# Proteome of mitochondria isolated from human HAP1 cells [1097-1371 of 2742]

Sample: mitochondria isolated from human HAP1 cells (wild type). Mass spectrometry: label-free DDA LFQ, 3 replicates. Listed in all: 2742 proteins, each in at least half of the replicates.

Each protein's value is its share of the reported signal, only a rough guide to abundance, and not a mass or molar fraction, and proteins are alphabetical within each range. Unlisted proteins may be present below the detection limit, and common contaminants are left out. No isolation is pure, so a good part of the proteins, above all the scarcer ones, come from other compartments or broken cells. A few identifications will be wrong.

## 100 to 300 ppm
ABCC1 – Multidrug resistance-associated protein 1  usual location: cell membrane and basolateral cell membrane
ACAT2 – Acetyl-CoA acetyltransferase, cytosolic  usual location: cytoplasm and cytosol
ACTR1A – Alpha-centractin  usual location: cytoplasm and cytoskeleton
ACTR3 – Actin-related protein 3  usual location: cytoplasm and cytoskeleton
ALPL – Alkaline phosphatase, tissue-nonspecific isozyme  usual location: cell membrane and extracellular vesicle membrane
AP2A1 – AP-2 complex subunit alpha-1  usual location: cell membrane and membrane
ARG2 – Arginase-2, mitochondrial  usual location: mitochondrion
ARHGDIA – Rho GDP-dissociation inhibitor 1  usual location: cytoplasm
ARMC10 – Armadillo repeat-containing protein 10  usual location: endoplasmic reticulum and mitochondrion
AUH – Methylglutaconyl-CoA hydratase, mitochondrial  usual location: mitochondrion
BCAT2 – Branched-chain-amino-acid aminotransferase, mitochondrial  usual location: mitochondrion
CLIC1 – Chloride intracellular channel protein 1  usual location: nucleus and cytoplasm
COMT – Catechol O-methyltransferase  usual location: cytoplasm and cell membrane
COQ5 – 2-methoxy-6-polyprenyl-1,4-benzoquinol methylase, mitochondrial  usual location: mitochondrion
CSDE1 – Cold shock domain-containing protein E1  usual location: cytoplasm and stress granule
DCAKD – Dephospho-CoA kinase domain-containing protein
DDX1 – ATP-dependent RNA helicase DDX1  usual location: nucleus and cytoplasm
DDX17 – Probable ATP-dependent RNA helicase DDX17  usual location: nucleus and nucleolus
DDX39B – Spliceosome RNA helicase DDX39B  usual location: nucleus and cytoplasm
DERL2 – Derlin-2  usual location: endoplasmic reticulum
DHRS7 – Dehydrogenase/reductase SDR family member 7  usual location: endoplasmic reticulum
DNAJC19 – Mitochondrial import inner membrane translocase subunit TIM14  usual location: mitochondrion
DPYSL2 – Dihydropyrimidinase-related protein 2  usual location: cytoplasm and cytosol
DUT – Deoxyuridine 5'-triphosphate nucleotidohydrolase, mitochondrial  usual location: nucleus and mitochondrion
EPRS1 – Bifunctional glutamate/proline--tRNA ligase  usual location: cytoplasm and cytosol
EXOG – Nuclease EXOG, mitochondrial  usual location: mitochondrion
F11R – Junctional adhesion molecule A  usual location: cell junction and tight junction
FARSA – Phenylalanine--tRNA ligase alpha subunit  usual location: cytoplasm
FLAD1 – FAD synthase  usual location: mitochondrion and cytoplasm
FSCN1 – Fascin  usual location: cytoplasm and cytosol
GCAT – 2-amino-3-ketobutyrate coenzyme A ligase, mitochondrial  usual location: mitochondrion and nucleus
GLG1 – Golgi apparatus protein 1  usual location: Golgi and cytoplasm
GNPAT – Dihydroxyacetone phosphate acyltransferase  usual location: peroxisome
H1-10 – Histone H1.10  usual location: nucleus and chromosome
HEBP1 – Heme-binding protein 1  usual location: cytoplasm
HMGCR – 3-hydroxy-3-methylglutaryl-coenzyme A reductase  usual location: endoplasmic reticulum and peroxisome
HMGN5 – High mobility group nucleosome-binding domain-containing protein 5  usual location: nucleus
JAM3 – Junctional adhesion molecule C  usual location: cell membrane and cell junction
JUP – Junction plakoglobin  usual location: cell junction and adherens junction
LAMB1 – Laminin subunit beta-1  usual location: secreted and extracellular space
LCLAT1 – Lysocardiolipin acyltransferase 1  usual location: endoplasmic reticulum
LMAN2 – Vesicular integral-membrane protein VIP36  usual location: endoplasmic reticulum and Golgi
LMNB2 – Lamin-B2  usual location: nucleus
LRRC1 – Leucine-rich repeat-containing protein 1  usual location: cytoplasm and membrane
MAGT1 – Dolichyl-diphosphooligosaccharide--protein glycosyltransferase subunit MAGT1  usual location: cell membrane and endoplasmic reticulum
MATR3 – Matrin-3  usual location: nucleus
MBOAT7 – Membrane-bound acylglycerophosphatidylinositol O-acyltransferase MBOAT7  usual location: endoplasmic reticulum
MCCC1 – Methylcrotonoyl-CoA carboxylase subunit alpha, mitochondrial  usual location: mitochondrion
METTL15 – 12S rRNA N(4)-cytidine methyltransferase METTL15  usual location: mitochondrion
MIA3 – Transport and Golgi organization protein 1 homolog  usual location: endoplasmic reticulum
MPC2 – Mitochondrial pyruvate carrier 2  usual location: mitochondrion
MRPL10 – Large ribosomal subunit protein uL10m  usual location: mitochondrion
MSMO1 – Methylsterol monooxygenase 1  usual location: endoplasmic reticulum
MXRA7 – Matrix-remodeling-associated protein 7  usual location: membrane
NAXE – NAD(P)H-hydrate epimerase  usual location: mitochondrion and secreted
NCAPG – Condensin complex subunit 3  usual location: nucleus and cytoplasm
NDUFB2 – NADH dehydrogenase [ubiquinone] 1 beta subcomplex subunit 2, mitochondrial  usual location: mitochondrion
NECTIN2 – Nectin-2  usual location: cell membrane
NUP205 – Nuclear pore complex protein Nup205  usual location: nucleus and nuclear pore complex
NUP210 – Nuclear pore membrane glycoprotein 210  usual location: nucleus and nuclear pore complex
OMA1 – Metalloendopeptidase OMA1, mitochondrial  usual location: mitochondrion
ORMDL3 – ORM1-like protein 3  usual location: endoplasmic reticulum
P3H1 – Prolyl 3-hydroxylase 1  usual location: endoplasmic reticulum and secreted
PABPC4 – Polyadenylate-binding protein 4  usual location: cytoplasm
PCYOX1 – Prenylcysteine oxidase 1  usual location: lysosome
PDK3 – [Pyruvate dehydrogenase (acetyl-transferring)] kinase isozyme 3, mitochondrial  usual location: mitochondrion
PLA2G4A – Cytosolic phospholipase A2  usual location: cytoplasm and Golgi
PLK1 – Serine/threonine-protein kinase PLK1  usual location: nucleus and chromosome
PPOX – Protoporphyrinogen oxidase  usual location: mitochondrion
PREB – Guanine nucleotide-exchange factor SEC12  usual location: endoplasmic reticulum and nucleus
PSMA1 – Proteasome subunit alpha type-1  usual location: cytoplasm and nucleus
QARS1 – Glutamine--tRNA ligase  usual location: cytoplasm and cytosol
RAP2C – Ras-related protein Rap-2c  usual location: cytoplasm and recycling endosome membrane
RMND1 – Required for meiotic nuclear division protein 1 homolog  usual location: mitochondrion
SCRIB – Protein scribble homolog  usual location: cell membrane and cell junction
SCRN1 – Secernin-1  usual location: cytoplasm
SELENOS – Selenoprotein S  usual location: endoplasmic reticulum and cytoplasm
SFT2D3 – Vesicle transport protein SFT2C  usual location: membrane
SLC25A24 – Mitochondrial adenyl nucleotide antiporter SLC25A24  usual location: mitochondrion
SLC25A32 – Solute carrier family 25 member 32  usual location: mitochondrion
SLC30A9 – Proton-coupled zinc antiporter SLC30A9, mitochondrial  usual location: mitochondrion and nucleus
SPTBN1 – Spectrin beta chain, non-erythrocytic 1  usual location: cytoplasm and cytoskeleton
SPTLC2 – Serine palmitoyltransferase 2  usual location: endoplasmic reticulum
SRP9 – Signal recognition particle 9 kDa protein  usual location: cytoplasm
TDRKH – Tudor and KH domain-containing protein  usual location: cytoplasm and mitochondrion
TMEM30A – Cell cycle control protein 50A  usual location: membrane and cell membrane
TMEM43 – Transmembrane protein 43  usual location: endoplasmic reticulum and nucleus
TMSB10 – Thymosin beta-10  usual location: cytoplasm and cytoskeleton
VAMP7 – Vesicle-associated membrane protein 7  usual location: cytoplasmic vesicle and secretory vesicle membrane
VARS2 – Valine--tRNA ligase, mitochondrial  usual location: mitochondrion
WARS2 – Tryptophan--tRNA ligase, mitochondrial  usual location: mitochondrion
WDR1 – WD repeat-containing protein 1  usual location: cytoplasm and cytoskeleton

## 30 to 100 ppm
AAAS – Aladin  usual location: nucleus and nuclear pore complex
ABCB8 – Mitochondrial potassium channel ATP-binding subunit  usual location: mitochondrion
ABCE1 – ATP-binding cassette sub-family E member 1  usual location: cytoplasm and mitochondrion
ABHD11 – sn-1-specific diacylglycerol lipase ABHD11  usual location: mitochondrion
ACTL6A – Actin-like protein 6A  usual location: nucleus
AHSA1 – Activator of 90 kDa heat shock protein ATPase homolog 1  usual location: cytoplasm and cytosol
ALDH5A1 – Succinate-semialdehyde dehydrogenase, mitochondrial  usual location: mitochondrion
ALG1 – Chitobiosyldiphosphodolichol beta-mannosyltransferase  usual location: endoplasmic reticulum
ANXA5 – Annexin A5
ARF6 – ADP-ribosylation factor 6  usual location: cytoplasm and cytosol
ATL2 – Atlastin-2  usual location: endoplasmic reticulum
ATP6V0A1 – V-type proton ATPase 116 kDa subunit a 1  usual location: cytoplasmic vesicle and clathrin-coated vesicle membrane
ATP6V1A – V-type proton ATPase catalytic subunit A  usual location: cytoplasm and cytosol
ATP6V1E1/ATP6V1E2 – V-type proton ATPase subunit E 1  usual location: apical cell membrane and cytoplasmic vesicle
AUP1 – Lipid droplet-regulating VLDL assembly factor AUP1  usual location: endoplasmic reticulum and lipid droplet
BAG2 – BAG family molecular chaperone regulator 2
BCAM – Basal cell adhesion molecule  usual location: cell membrane
BCKDK – Branched-chain alpha-ketoacid dehydrogenase kinase  usual location: mitochondrion
BCL2L1 – Bcl-2-like protein 1  usual location: mitochondrion and cytoplasmic vesicle
BZW1 – eIF5-mimic protein 2
CAPZA1 – F-actin-capping protein subunit alpha-1  usual location: cytoplasm and cytoskeleton
CCNB1 – G2/mitotic-specific cyclin-B1  usual location: cytoplasm and nucleus
CDK5RAP1 – Mitochondrial tRNA methylthiotransferase CDK5RAP1  usual location: mitochondrion
CHLSN – Protein cholesin  usual location: secreted
CNDP2 – Cytosolic non-specific dipeptidase  usual location: cytoplasm
COPB1 – Coatomer subunit beta  usual location: cytoplasm and Golgi
COQ3 – Ubiquinone biosynthesis O-methyltransferase, mitochondrial  usual location: mitochondrion
CYB5R1 – NADH-cytochrome b5 reductase 1  usual location: membrane
DDB1 – DNA damage-binding protein 1  usual location: cytoplasm and nucleus
DGLUCY – D-glutamate cyclase, mitochondrial  usual location: mitochondrion
DNMT1 – DNA (cytosine-5)-methyltransferase 1  usual location: nucleus
DSP – Desmoplakin  usual location: cell junction and desmosome
DTYMK – Thymidylate kinase
EIF1/EIF1B – Eukaryotic translation initiation factor 1  usual location: cytoplasm
EIF2A – Eukaryotic translation initiation factor 2A
EIF3C/EIF3CL – Eukaryotic translation initiation factor 3 subunit C  usual location: cytoplasm
EIF3D – Eukaryotic translation initiation factor 3 subunit D  usual location: cytoplasm
EIF3G – Eukaryotic translation initiation factor 3 subunit G  usual location: cytoplasm and nucleus
EIF3I – Eukaryotic translation initiation factor 3 subunit I  usual location: cytoplasm
EIF4A3 – Eukaryotic initiation factor 4A-III  usual location: nucleus and cytoplasm
EIF4G1 – Eukaryotic translation initiation factor 4 gamma 1  usual location: cytoplasm and nucleus
EIF6 – Eukaryotic translation initiation factor 6  usual location: cytoplasm and nucleus
ELAVL1 – ELAV-like protein 1  usual location: cytoplasm and nucleus
ELMOD2 – ELMO domain-containing protein 2
EMC4 – ER membrane protein complex subunit 4  usual location: endoplasmic reticulum
EMC8 – ER membrane protein complex subunit 8  usual location: endoplasmic reticulum
EPB41L2 – Band 4.1-like protein 2  usual location: cytoplasm and cytoskeleton
EPB41L3 – Band 4.1-like protein 3  usual location: cytoplasm and cytoskeleton
EWSR1 – RNA-binding protein EWS  usual location: nucleus and cytoplasm
FADS1 – Acyl-CoA (8-3)-desaturase  usual location: endoplasmic reticulum and mitochondrion
FDX1 – Adrenodoxin, mitochondrial  usual location: mitochondrion
FKBP4 – Peptidyl-prolyl cis-trans isomerase FKBP4  usual location: cytoplasm and cytosol
G3BP2 – Ras GTPase-activating protein-binding protein 2  usual location: cytoplasm and stress granule
GLUD2 – Glutamate dehydrogenase 2, mitochondrial  usual location: mitochondrion
GNAQ – Guanine nucleotide-binding protein G(q) subunit alpha  usual location: cell membrane and Golgi
GPT2 – Alanine aminotransferase 2
HACL1 – 2-hydroxyacyl-CoA lyase 1  usual location: peroxisome
HMGCS1 – Hydroxymethylglutaryl-CoA synthase, cytoplasmic  usual location: cytoplasm
HNRNPF – Heterogeneous nuclear ribonucleoprotein F  usual location: nucleus and nucleoplasm
HSPA4 – Heat shock 70 kDa protein 4  usual location: cytoplasm
IDI1 – Isopentenyl-diphosphate Delta-isomerase 1  usual location: peroxisome
IGF2R – Cation-independent mannose-6-phosphate receptor  usual location: Golgi and endosome membrane
ILVBL – 2-hydroxyacyl-CoA lyase 2  usual location: endoplasmic reticulum
IMPDH2 – Inosine-5'-monophosphate dehydrogenase 2  usual location: cytoplasm and nucleus
IPO7 – Importin-7  usual location: cytoplasm and nucleus
ISCA1 – Iron-sulfur cluster assembly 1 homolog, mitochondrial  usual location: mitochondrion
ITGAV – Integrin alpha-V  usual location: cell membrane and cell junction
ITM2A – Integral membrane protein 2A  usual location: membrane
JPT1 – Jupiter microtubule associated homolog 1  usual location: nucleus and cytoplasm
KIF20A – Kinesin-like protein KIF20A  usual location: Golgi and cytoplasm
KIF2C – Kinesin-like protein KIF2C  usual location: cytoplasm and cytoskeleton
KRAS – GTPase KRas  usual location: cell membrane and endomembrane system
LDAH – Lipid droplet-associated hydrolase  usual location: lipid droplet and endoplasmic reticulum
MAGOHB/MAGOH – Protein mago nashi homolog 2  usual location: nucleus
MALSU1 – Mitochondrial assembly of ribosomal large subunit protein 1  usual location: mitochondrion
MARS1 – Methionine--tRNA ligase, cytoplasmic  usual location: cytoplasm and cytosol
MCFD2 – Multiple coagulation factor deficiency protein 2  usual location: endoplasmic reticulum and Golgi
MCM2 – DNA replication licensing factor MCM2  usual location: nucleus and chromosome
MDC1 – Mediator of DNA damage checkpoint protein 1  usual location: nucleus and chromosome
MDH1 – Malate dehydrogenase, cytoplasmic  usual location: cytoplasm and cytosol
MGST3 – Glutathione S-transferase 3, mitochondrial  usual location: mitochondrion
MIA2 – Melanoma inhibitory activity protein 2  usual location: endoplasmic reticulum
MICU1 – Calcium uptake protein 1, mitochondrial  usual location: mitochondrion
MRPL33 – Large ribosomal subunit protein bL33m  usual location: mitochondrion
MRPS33 – Small ribosomal subunit protein mS33  usual location: mitochondrion
MTCH1 – Mitochondrial carrier homolog 1  usual location: mitochondrion
MTERF3 – Transcription termination factor 3, mitochondrial  usual location: mitochondrion
MTO1 – 5-taurinomethyluridine-[tRNA] synthase subunit MTO1, mitochondrial  usual location: mitochondrion
MUL1 – Mitochondrial ubiquitin ligase activator of NFKB 1  usual location: mitochondrion and peroxisome
NAP1L4 – Nucleosome assembly protein 1-like 4  usual location: nucleus and cytoplasm
NAPA – Alpha-soluble NSF attachment protein  usual location: cell membrane
NMT1/NMT2 – Glycylpeptide N-tetradecanoyltransferase 1  usual location: cytoplasm and cytosol
NOA1 – Nitric oxide-associated protein 1  usual location: mitochondrion
NRDC – Nardilysin  usual location: mitochondrion and cell projection
NUDC – Nuclear migration protein nudC  usual location: cytoplasm and cytoskeleton
NUDT21 – Cleavage and polyadenylation specificity factor subunit 5  usual location: nucleus and cytoplasm
NUP155 – Nuclear pore complex protein Nup155  usual location: nucleus and nuclear pore complex
NUP93 – Nuclear pore complex protein Nup93  usual location: nucleus and nuclear pore complex
P4HA2 – Prolyl 4-hydroxylase subunit alpha-2  usual location: endoplasmic reticulum
PARL – Presenilin-associated rhomboid-like protein, mitochondrial  usual location: mitochondrion and nucleus
PCNA – Proliferating cell nuclear antigen  usual location: nucleus
PDCD5 – Programmed cell death protein 5
PDPR – Pyruvate dehydrogenase phosphatase regulatory subunit, mitochondrial  usual location: mitochondrion
PDSS1 – All trans-polyprenyl-diphosphate synthase PDSS1  usual location: mitochondrion
PEX3 – Peroxisomal biogenesis factor 3  usual location: peroxisome
PFAS – Phosphoribosylformylglycinamidine synthase  usual location: cytoplasm
PIN4 – Peptidyl-prolyl cis-trans isomerase NIMA-interacting 4  usual location: nucleus and nucleolus
PITPNB – Phosphatidylinositol transfer protein beta isoform  usual location: Golgi and endoplasmic reticulum
PLS3 – Plastin-3  usual location: cytoplasm
POGLUT3 – Protein O-glucosyltransferase 3  usual location: endoplasmic reticulum
PPP2CA/PPP2CB – Serine/threonine-protein phosphatase 2A catalytic subunit alpha isoform  usual location: cytoplasm and nucleus
PREPL – Prolyl endopeptidase-like  usual location: cytoplasm and cytosol
PRPF8 – Pre-mRNA-processing-splicing factor 8  usual location: nucleus
PSAP – Prosaposin  usual location: lysosome and secreted
PSMA2 – Proteasome subunit alpha type-2  usual location: cytoplasm and nucleus
PSMA7 – Proteasome subunit alpha type-7  usual location: cytoplasm and nucleus
PSMB1 – Proteasome subunit beta type-1  usual location: cytoplasm and nucleus
PSMB4 – Proteasome subunit beta type-4  usual location: cytoplasm and nucleus
PSMC3 – 26S proteasome regulatory subunit 6A  usual location: cytoplasm and nucleus
PSMD13 – 26S proteasome non-ATPase regulatory subunit 13
PTGES3 – Prostaglandin E synthase 3  usual location: cytoplasm
PTK7 – Inactive tyrosine-protein kinase 7  usual location: membrane and cell junction
PTPMT1 – Phosphatidylglycerophosphatase and protein-tyrosine phosphatase 1  usual location: mitochondrion
PTPRF – Receptor-type tyrosine-protein phosphatase F  usual location: membrane
QRSL1 – Glutamyl-tRNA(Gln) amidotransferase subunit A, mitochondrial  usual location: mitochondrion
RAB3D – Ras-related protein Rab-3D  usual location: cell membrane
RAB5A – Ras-related protein Rab-5A  usual location: cell membrane and early endosome membrane
RAD23B – UV excision repair protein RAD23 homolog B  usual location: nucleus and cytoplasm
RDX – Radixin  usual location: cell membrane and cytoplasm
RIDA – 2-iminobutanoate/2-iminopropanoate deaminase  usual location: cytoplasm and nucleus
RPA1 – Replication protein A 70 kDa DNA-binding subunit  usual location: nucleus and pml body
RTRAF – RNA transcription, translation and transport factor protein  usual location: nucleus and cytoplasm
SARS1 – Serine--tRNA ligase, cytoplasmic  usual location: cytoplasm and nucleus
SCFD1 – Sec1 family domain-containing protein 1  usual location: cytoplasm and endoplasmic reticulum
SEC62 – Translocation protein SEC62  usual location: endoplasmic reticulum
SEPTIN8 – Septin-8  usual location: cytoplasm and cytoskeleton
SF3B3 – Splicing factor 3B subunit 3  usual location: nucleus
SKP1 – S-phase kinase-associated protein 1
SLC16A10 – Monocarboxylate transporter 10  usual location: cell membrane and basolateral cell membrane
SLC19A1 – Reduced folate transporter  usual location: cell membrane and apical cell membrane
SLC27A2 – Long-chain fatty acid transport protein 2  usual location: endoplasmic reticulum and peroxisome
SLC4A7 – Anion exchange protein
SMARCA5 – SWI/SNF-related matrix-associated actin-dependent regulator of chromatin subfamily A member 5  usual location: nucleus and chromosome
SMC2 – Structural maintenance of chromosomes protein 2  usual location: nucleus and cytoplasm
SNRPD1 – Small nuclear ribonucleoprotein Sm D1  usual location: cytoplasm and cytosol
SNTB2 – Beta-2-syntrophin  usual location: membrane and cytoplasmic vesicle
SPG7 – Mitochondrial inner membrane m-AAA protease component paraplegin  usual location: mitochondrion
SPRYD4 – SPRY domain-containing protein 4
SQLE – Squalene monooxygenase  usual location: microsome membrane and endoplasmic reticulum
SQSTM1 – Sequestosome-1  usual location: cytoplasmic vesicle and autophagosome
SRSF2 – Serine/arginine-rich splicing factor 2  usual location: nucleus and nucleoplasm
SRSF7 – Serine/arginine-rich splicing factor 7  usual location: nucleus and cytoplasm
STRAP – Serine-threonine kinase receptor-associated protein  usual location: cytoplasm and nucleus
STX12 – Syntaxin-12  usual location: endosome membrane and Golgi
STX7 – Syntaxin-7  usual location: early endosome membrane
STX8 – Syntaxin-8  usual location: membrane
SYNE2 – Nesprin-2  usual location: nucleus and sarcoplasmic reticulum membrane
TBCA – Tubulin-specific chaperone A  usual location: cytoplasm and cytoskeleton
THNSL1 – Threonine synthase-like 1
TM9SF2 – Transmembrane 9 superfamily member 2  usual location: endosome membrane and Golgi
TMEM65 – Transmembrane protein 65  usual location: cell membrane and mitochondrion
TOP2B – DNA topoisomerase 2-beta  usual location: nucleus and nucleolus
TPD52L2 – Tumor protein D54
TPM1 – Tropomyosin 1
TRMT112 – Multifunctional methyltransferase subunit TRM112-like protein  usual location: nucleus and nucleoplasm
TRMU – Mitochondrial tRNA-specific 2-thiouridylase 1  usual location: mitochondrion
TSPAN3 – Tetraspanin-3  usual location: membrane
TYMS – Thymidylate synthase  usual location: nucleus and cytoplasm
UBE2L3/UBE2L5 – Ubiquitin-conjugating enzyme E2 L3  usual location: nucleus and cytoplasm
UBE2S – Ubiquitin-conjugating enzyme E2 S
UBQLN2 – Ubiquilin-2  usual location: cytoplasm and nucleus
UBTF – Nucleolar transcription factor 1  usual location: nucleus and nucleolus
UFL1 – E3 UFM1-protein ligase 1  usual location: endoplasmic reticulum and cytoplasm
UFM1 – Ubiquitin-fold modifier 1  usual location: nucleus and cytoplasm
UFSP2 – Ufm1-specific protease 2  usual location: endoplasmic reticulum and cytoplasm
UGGT1 – UDP-glucose:glycoprotein glucosyltransferase 1  usual location: endoplasmic reticulum
UMPS – Uridine 5'-monophosphate synthase
UQCC4 – Ubiquinol-cytochrome c reductase complex assembly factor 4  usual location: mitochondrion
UTRN – Utrophin  usual location: postsynaptic cell membrane and cytoplasm
VCL – Vinculin  usual location: cell membrane and cell junction
YARS1 – Tyrosine--tRNA ligase, cytoplasmic  usual location: cytoplasm and nucleus
ZC3H15 – Zinc finger CCCH domain-containing protein 15  usual location: cytoplasm and nucleus
ZNF207 – BUB3-interacting and GLEBS motif-containing protein ZNF207  usual location: nucleus and chromosome